Title: Danio rerio Dolichyl-diphosphooligosaccharide--protein glycosyltransferase subunit DAD1 (dad1)

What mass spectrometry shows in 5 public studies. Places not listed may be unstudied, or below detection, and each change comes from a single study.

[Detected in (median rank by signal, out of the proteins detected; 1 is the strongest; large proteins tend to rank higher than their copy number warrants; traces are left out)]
  larva — rank 550 of 1300 (1 study)
  PAC2 cells — rank 1200 of 6400 (1 study)
  endothelial cells — rank 740 of 2000 (1 study)
  liver — rank 1500 of 5200 (1 study)
  larval trunk — rank 3000 of 5700 (1 study)